## At5g23840 (MD-2-related lipid-recognition domain-containing protein), Arabidopsis thaliana

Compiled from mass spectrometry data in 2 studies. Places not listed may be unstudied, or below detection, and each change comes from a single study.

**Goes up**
• carbon starvation vs control with carbon, in Arabidopsis thaliana Col-0 plants: 7× (n=4)
• nitrogen starvation vs control with nitrogen, in Arabidopsis thaliana Col-0 plants: 4.3× (n=4)
• carbon starvation vs control with carbon, in atg5 knockout, in Arabidopsis thaliana plants: quantified only in atg5 carbon starvation (n=4)
• carbon starvation vs control with carbon, in atg7 knockout, in Arabidopsis thaliana plants: quantified only in atg7 carbon starvation (n=4); this study has 2 more such comparisons

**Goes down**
• 10 mM KNO3 vs 1 mM KNO3, in anac mutant, in roots of 11-day-old Arabidopsis thaliana seedlings: 2× (n=3)